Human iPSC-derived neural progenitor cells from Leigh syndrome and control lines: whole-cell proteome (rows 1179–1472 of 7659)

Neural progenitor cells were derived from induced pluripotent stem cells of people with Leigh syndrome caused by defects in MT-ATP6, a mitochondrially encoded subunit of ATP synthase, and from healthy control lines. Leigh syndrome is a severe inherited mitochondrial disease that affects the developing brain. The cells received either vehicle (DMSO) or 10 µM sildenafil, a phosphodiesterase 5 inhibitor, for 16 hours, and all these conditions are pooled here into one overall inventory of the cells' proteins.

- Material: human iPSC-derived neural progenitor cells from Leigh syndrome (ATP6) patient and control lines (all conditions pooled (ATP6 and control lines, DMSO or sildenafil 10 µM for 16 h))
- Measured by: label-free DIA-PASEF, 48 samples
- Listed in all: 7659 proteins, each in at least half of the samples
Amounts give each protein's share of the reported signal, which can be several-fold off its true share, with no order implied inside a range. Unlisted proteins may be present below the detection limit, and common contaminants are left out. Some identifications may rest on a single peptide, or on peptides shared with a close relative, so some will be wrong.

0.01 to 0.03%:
- Alpha-aminoadipic semialdehyde synthase, mitochondrial (AASS)
- Lysophosphatidylserine lipase ABHD12 (ABHD12)
- Proteasomal ubiquitin receptor ADRM1 (ADRM1)
- Mitochondrial inner membrane m-AAA protease component AFG3L2 (AFG3L2)
- Allograft inflammatory factor 1-like (AIF1L)
- Aminoacyl tRNA synthase complex-interacting multifunctional protein 1 (AIMP1)
- Adenylate kinase isoenzyme 1 (AK1)
- GTP:AMP phosphotransferase AK3, mitochondrial (AK3)
- AP-2 complex subunit alpha-2 (AP2A2)
- MICOS complex subunit MIC26 (APOO)
- Coatomer subunit delta (ARCN1)
- ADP-ribosylation factor 5 (ARF5)
- Arginine and glutamate-rich protein 1 (ARGLU1)
- Rho GTPase-activating protein 17 (ARHGAP17)
- ADP-ribosylation factor-like protein 2 (ARL2)
- ADP-ribosylation factor-like protein 6-interacting protein 4 (ARL6IP4)
- Aspartyl/asparaginyl beta-hydroxylase (ASPH)
- Outer mitochondrial transmembrane helix translocase (ATAD1)
- Copper transport protein ATOX1 (ATOX1)
- Sodium/potassium-transporting ATPase subunit beta-3 (ATP1B3)
- ATP synthase peripheral stalk subunit b, mitochondrial (ATP5PB)
- V-type proton ATPase subunit E 1 (ATP6V1E1)
- V-type proton ATPase subunit G 1 (ATP6V1G1)
- B-cell CLL/lymphoma 7 protein family member A (BCL7A)
- Ribosome biogenesis protein BMS1 homolog (BMS1)
- Nucleosome-remodeling factor subunit BPTF (BPTF)
- BRO1 domain-containing protein BROX (BROX)
- Transcription factor BTF3 homolog 4 (BTF3L4)
- BUD13 homolog (BUD13)
- Protein BUD31 homolog (BUD31)
- Multifunctional protein CAD (CAD)
- Calpain-1 catalytic subunit (CAPN1)
- Calpain small subunit 1 (CAPNS1)
- F-actin-capping protein subunit alpha-2 (CAPZA2)
- Histone-arginine methyltransferase CARM1 (CARM1)
- Cysteine--tRNA ligase, cytoplasmic (CARS1)
- Coiled-coil domain-containing protein 124 (CCDC124)
- Coiled-coil domain-containing protein 86 (CCDC86)
- CD276 antigen (CD276)
- CD2 antigen cytoplasmic tail-binding protein 2 (CD2BP2)
- Hsp90 co-chaperone Cdc37 (CDC37)
- Parafibromin (CDC73)
- Cyclin-dependent kinase 1 (CDK1)
- CDK5 regulatory subunit-associated protein 3 (CDK5RAP3)
- Cyclin-dependent kinase 9 (CDK9)
- Cofilin-2 (CFL2)
- Chromosome alignment-maintaining phosphoprotein 1 (CHAMP1)
- Chromodomain-helicase-DNA-binding protein 7 (CHD7)
- UMP-CMP kinase (CMPK1)
- CCR4-NOT transcription complex subunit 9 (CNOT9)
- 2',3'-cyclic-nucleotide 3'-phosphodiesterase (CNP)
- Protein canopy homolog 3 (CNPY3)
- Collagen alpha-1(XVIII) chain (COL18A1)
- COP9 signalosome complex subunit 2 (COPS2)
- COP9 signalosome complex subunit 7b (COPS7B)
- COP9 signalosome complex subunit 8 (COPS8)
- Cytochrome c oxidase copper chaperone (COX17)
- Copine-3 (CPNE3)
- Oxygen-dependent coproporphyrinogen-III oxidase, mitochondrial (CPOX)
- Cleavage and polyadenylation specificity factor subunit 4 (CPSF4)
- Crk-like protein (CRKL)
- Quinone oxidoreductase (CRYZ)
- Cystatin-B (CSTB)
- RNA polymerase-associated protein CTR9 homolog (CTR9)
- Coxsackievirus and adenovirus receptor (CXADR)
- Small ribosomal subunit protein mS29 (DAP3)
- Dynactin subunit 1 (DCTN1)
- L-xylulose reductase (DCXR)
- D-dopachrome decarboxylase (DDT)
- Probable ATP-dependent RNA helicase DDX27 (DDX27)
- ATP-dependent RNA helicase DDX54 (DDX54)
- Dimethyladenosine transferase (DIMT1)
- Dihydrolipoyllysine-residue succinyltransferase component of 2-oxoglutarate dehydrogenase complex, mitochondrial (DLST)
- DnaJ homolog subfamily B member 1 (DNAJB1)
- DnaJ homolog subfamily C member 3 (DNAJC3)
- DNA (cytosine-5)-methyltransferase 1 (DNMT1)
- D-aminoacyl-tRNA deacylase 1 (DTD1)
- Thymidylate kinase (DTYMK)
- Cytoplasmic dynein 1 light intermediate chain 2 (DYNC1LI2)
- Enoyl-CoA delta isomerase 1, mitochondrial (ECI1)
- Endothelial differentiation-related factor 1 (EDF1)
- Ephrin-B1 (EFNB1)
- Histone-lysine N-methyltransferase EHMT1 (EHMT1)
- Etoposide-induced protein 2.4 homolog (EI24)
- Eukaryotic translation initiation factor 2A (EIF2A)
- Eukaryotic translation initiation factor 3 subunit F (EIF3F)
- Eukaryotic translation initiation factor 4B (EIF4B)
- Zinc phosphodiesterase ELAC protein 2 (ELAC2)
- Gamma-enolase (ENO2)
- Band 4.1-like protein 2 (EPB41L2)
- Endoplasmic reticulum resident protein 44 (ERP44)
- Eukaryotic peptide chain release factor subunit 1 (ETF1)
- Exosome complex component RRP41 (EXOSC4)
- Exosome complex component RRP46 (EXOSC5)
- Exosome complex component RRP45 (EXOSC9)
- Protein FAM50A (FAM50A)
- Protein FAM98A (FAM98A)
- Peptidyl-prolyl cis-trans isomerase FKBP8 (FKBP8)
- Filamin-B (FLNB)
- Alpha-ketoglutarate-dependent dioxygenase FTO (FTO)
- pre-rRNA 2'-O-ribose RNA methyltransferase FTSJ3 (FTSJ3)
- Glutamine--fructose-6-phosphate aminotransferase [isomerizing] 1 (GFPT1)
- Gamma-glutamyl hydrolase (GGH)
- Growth hormone-inducible transmembrane protein (GHITM)
- Glutaminase kidney isoform, mitochondrial (GLS)
- Guanine nucleotide-binding protein G(I)/G(S)/G(T) subunit beta-2 (GNB2)
- Aspartate aminotransferase, cytoplasmic (GOT1)
- Phospholipid hydroperoxide glutathione peroxidase GPX4 (GPX4)
- Probable glutathione peroxidase 8 (GPX8)
- Gamma-secretase-activating protein (GSAP)
- Glutathione S-transferase Mu 3 (GSTM3)
- Glutathione S-transferase omega-1 (GSTO1)
- General transcription factor 3C polypeptide 4 (GTF3C4)
- Lymphoid-specific helicase (HELLS)
- Protein HEXIM2 (HEXIM2)
- Hepatocyte growth factor-regulated tyrosine kinase substrate (HGS)
- Adenosine 5'-monophosphoramidase HINT2 (HINT2)
- Hydroxymethylglutaryl-CoA lyase, mitochondrial (HMGCL)
- E3 ubiquitin-protein ligase HUWE1 (HUWE1)
- Huntingtin-interacting protein K (HYPK)
- Immunoglobulin superfamily DCC subclass member 3 (IGDCC3)
- Ras GTPase-activating-like protein IQGAP1 (IQGAP1)
- Lysine-specific histone demethylase 1A (KDM1A)
- Kinesin-like protein KIF2A (KIF2A)
- Importin subunit alpha-5 (KPNA1)
- Lon protease homolog, mitochondrial (LONP1)
- Leucine-rich repeat-containing protein 47 (LRRC47)
- U6 snRNA-associated Sm-like protein LSm7 (LSM7)
- Complex III assembly factor LYRM7 (LYRM7)
- Cation-dependent mannose-6-phosphate receptor (M6PR)
- Malignant T-cell-amplified sequence 1 (MCTS1)
- Methionine aminopeptidase 2 (METAP2)
- Methylmalonyl-CoA mutase, mitochondrial (MMUT)
- Mortality factor 4-like protein 1 (MORF4L1)
- 3-mercaptopyruvate sulfurtransferase (MPST)
- Large ribosomal subunit protein uL14m (MRPL14)
- Large ribosomal subunit protein uL16m (MRPL16)
- Large ribosomal subunit protein uL30m (MRPL30)
- Large ribosomal subunit protein mL41 (MRPL41)
- Large ribosomal subunit protein mL62 (MRPL58)
- Large ribosomal subunit protein bL9m (MRPL9)
- Small ribosomal subunit protein mS22 (MRPS22)
- Small ribosomal subunit protein mS23 (MRPS23)
- RNA-binding protein Musashi homolog 2 (MSI2)
- ATP synthase F(0) complex subunit 8 (MT-ATP8)
- Mitochondrial carrier homolog 2 (MTCH2)
- Myotrophin (MTPN)
- N-alpha-acetyltransferase 15, NatA auxiliary subunit (NAA15)
- NEDD8-activating enzyme E1 regulatory subunit (NAE1)
- Nicotinamide phosphoribosyltransferase (NAMPT)
- Nuclear cap-binding protein subunit 1 (NCBP1)
- Nuclear receptor coactivator 5 (NCOA5)
- Nicastrin (NCSTN)
- NADH dehydrogenase [ubiquinone] 1 alpha subcomplex subunit 13 (NDUFA13)
- NADH dehydrogenase [ubiquinone] 1 alpha subcomplex subunit 5 (NDUFA5)
- NADH dehydrogenase [ubiquinone] flavoprotein 2, mitochondrial (NDUFV2)
- Ubiquitin-like protein NEDD8 (NEDD8)
- Negative elongation factor E (NELFE)
- Nuclear transcription factor Y subunit beta (NFYB)
- Nidogen-1 (NID1)
- 60S ribosome subunit biogenesis protein NIP7 homolog (NIP7)
- Glycylpeptide N-tetradecanoyltransferase 1 (NMT1)
- NAD(P) transhydrogenase, mitochondrial (NNT)
- U3 small nucleolar RNA-associated protein NOL7 (NOL7)
- RNA-binding protein Nova-1 (NOVA1)
- Ribosome biogenesis protein NSA2 homolog (NSA2)
- RNA cytosine C(5)-methyltransferase NSUN2 (NSUN2)
- NudC domain-containing protein 2 (NUDCD2)
- Nuclear pore complex protein Nup155 (NUP155)
- Nucleoporin NUP35 (NUP35)
- Nuclear pore complex protein Nup88 (NUP88)
- 2-oxoglutarate dehydrogenase complex component E1 (OGDH)
- Dynamin-like GTPase OPA1, mitochondrial (OPA1)
- Succinyl-CoA:3-ketoacid coenzyme A transferase 1, mitochondrial (OXCT1)
- Prolyl 4-hydroxylase subunit alpha-1 (P4HA1)
- RNA polymerase II-associated factor 1 homolog (PAF1)
- Polyadenylate-binding protein-interacting protein 1 (PAIP1)
- Protein polybromo-1 (PBRM1)
- Sister chromatid cohesion protein PDS5 homolog A (PDS5A)
- Sister chromatid cohesion protein PDS5 homolog B (PDS5B)
- Xaa-Pro dipeptidase (PEPD)
- Pescadillo homolog (PES1)
- ATP-dependent 6-phosphofructokinase, muscle type (PFKM)
- Phosphatidylinositol transfer protein beta isoform (PITPNB)
- 1-phosphatidylinositol 4,5-bisphosphate phosphodiesterase delta-1 (PLCD1)
- 1-phosphatidylinositol 4,5-bisphosphate phosphodiesterase gamma-1 (PLCG1)
- Plectin (PLEC)
- Pleiotropic regulator 1 (PLRG1)
- Mitochondrial-processing peptidase subunit beta (PMPCB)
- Polyribonucleotide nucleotidyltransferase 1, mitochondrial (PNPT1)
- Podocalyxin (PODXL)
- Pogo transposable element with ZNF domain (POGZ)
- DNA-directed RNA polymerase II subunit RPB3 (POLR2C)
- DNA-directed RNA polymerases I, II, and III subunit RPABC1 (POLR2E)
- Peptidyl-prolyl cis-trans isomerase F, mitochondrial (PPIF)
- Peptidyl-prolyl cis-trans isomerase G (PPIG)
- Serine/threonine-protein phosphatase 2A 55 kDa regulatory subunit B alpha isoform (PPP2R2A)
- Serine/threonine-protein phosphatase 5 (PPP5C)
- Prolyl endopeptidase (PREP)
- Interferon-inducible double-stranded RNA-dependent protein kinase activator A (PRKRA)
- U4/U6 small nuclear ribonucleoprotein Prp3 (PRPF3)
- Serine protease 23 (PRSS23)
- Proteasome subunit beta type-6 (PSMB6)
- 26S proteasome non-ATPase regulatory subunit 8 (PSMD8)
- Inactive tyrosine-protein kinase 7 (PTK7)
- Serine/threonine-protein phosphatase 2A activator (PTPA)
- Tyrosine-protein phosphatase non-receptor type 1 (PTPN1)
- Periodic tryptophan protein 1 homolog (PWP1)
- Glutamine--tRNA ligase (QARS1)
- Ras-related protein Rab-5B (RAB5B)
- Ras-related protein Rab-5C (RAB5C)
- Ras-related protein Rab-6A (RAB6A)
- Ras-related protein Rab-8A (RAB8A)
- Ras-related protein Ral-A (RALA)
- Ribonucleoprotein PTB-binding 1 (RAVER1)
- RNA-binding protein 28 (RBM28)
- REST corepressor 2 (RCOR2)
- Replication factor C subunit 3 (RFC3)
- Replication factor C subunit 4 (RFC4)
- Ribosome production factor 2 homolog (RPF2)
- Ribosomal protein uL24-like (RPL26L1)
- Probable ribosome biogenesis protein RLP24 (RSL24D1)
- Ras suppressor protein 1 (RSU1)
- Scaffold attachment factor B2 (SAFB2)
- Lysosome membrane protein 2 (SCARB2)
- Saccharopine dehydrogenase-like oxidoreductase (SCCPDH)
- SCRIB
- Secernin-1 (SCRN1)
- Syntenin-1 (SDCBP)
- Vesicle-trafficking protein SEC22b (SEC22B)
- Translocation protein SEC63 homolog (SEC63)
- Protein SET (SET)
- Endophilin-A2 (SH3GL1)
- Mitochondrial glutamate carrier 1 (SLC25A22)
- ADP/ATP translocase 3 (SLC25A6)
- Solute carrier family 2, facilitated glucose transporter member 1 (SLC2A1)
- Solute carrier family 2, facilitated glucose transporter member 10 (SLC2A10)
- SLC9A3R1
- SWI/SNF-related matrix-associated actin-dependent regulator of chromatin subfamily A member 1 (SMARCA1)
- SWI/SNF complex subunit SMARCC2 (SMARCC2)
- SWI/SNF-related matrix-associated actin-dependent regulator of chromatin subfamily D member 1 (SMARCD1)
- Structural maintenance of chromosomes protein 4 (SMC4)
- Structural maintenance of chromosomes flexible hinge domain-containing protein 1 (SMCHD1)
- U4/U6.U5 small nuclear ribonucleoprotein 27 kDa protein (SNRNP27)
- U2 small nuclear ribonucleoprotein B'' (SNRPB2)
- Speriolin (SPATC1)
- Signal recognition particle 19 kDa protein (SRP19)
- Signal recognition particle subunit SRP68 (SRP68)
- Dolichyl-diphosphooligosaccharide--protein glycosyltransferase subunit STT3B (STT3B)
- Succinate--CoA ligase [GDP-forming] subunit beta, mitochondrial (SUCLG2)
- Small ubiquitin-related modifier 2 (SUMO2)
- Transcription elongation factor SPT4 (SUPT4H1)
- Transcription elongation factor SPT5 (SUPT5H)
- TBC1 domain family member 2B (TBC1D2B)
- Thymocyte nuclear protein 1 (THYN1)
- Nucleolysin TIAR (TIAL1)
- Mitochondrial import inner membrane translocase subunit TIM50 (TIMM50)
- Tight junction protein 1 (TJP1)
- Talin-1 (TLN1)
- Tropomodulin-3 (TMOD3)
- Mitochondrial import receptor subunit TOM34 (TOMM34)
- Torsin-1A-interacting protein 1 (TOR1AIP1)
- Transcription intermediary factor 1-alpha (TRIM24)
- Translin (TSN)
- Pre-rRNA-processing protein TSR1 homolog (TSR1)
- Alpha-taxilin (TXLNA)
- Thioredoxin reductase 1, cytoplasmic (TXNRD1)
- Ubiquitin-associated protein 2-like (UBAP2L)
- Ubiquitin-conjugating enzyme E2 K (UBE2K)
- Ubiquitin-conjugating enzyme E2 R2 (UBE2R2)
- Ubiquitin-like domain-containing CTD phosphatase 1 (UBLCP1)
- UBX domain-containing protein 1 (UBXN1)
- Ubiquitin carboxyl-terminal hydrolase isozyme L3 (UCHL3)
- Ubiquitin recognition factor in ER-associated degradation protein 1 (UFD1)
- E3 UFM1-protein ligase 1 (UFL1)
- UTP--glucose-1-phosphate uridylyltransferase (UGP2)
- Cytochrome b-c1 complex subunit 8 (UQCRQ)
- General vesicular transport factor p115 (USO1)
- Ubiquitin carboxyl-terminal hydrolase 5 (USP5)
- Prefoldin subunit 3 (VBP1)
- Vacuolar protein sorting-associated protein 29 (VPS29)
- WD repeat-containing protein 18 (WDR18)
- WD repeat-containing protein 5 (WDR5)
- Methylosome protein WDR77 (WDR77)
- WD repeat-containing protein 82 (WDR82)
- Protein Wiz (WIZ)
- Pre-mRNA-splicing regulator WTAP (WTAP)
- ATP-dependent zinc metalloprotease YME1L1 (YME1L1)
- Zinc finger CCCH domain-containing protein 11A (ZC3H11A)
- Zinc finger CCCH domain-containing protein 14 (ZC3H14)
- Zinc finger CCCH domain-containing protein 15 (ZC3H15)
- Zinc finger CCHC domain-containing protein 3 (ZCCHC3)
- Zinc finger RNA-binding protein (ZFR)
- Zinc finger protein 638 (ZNF638)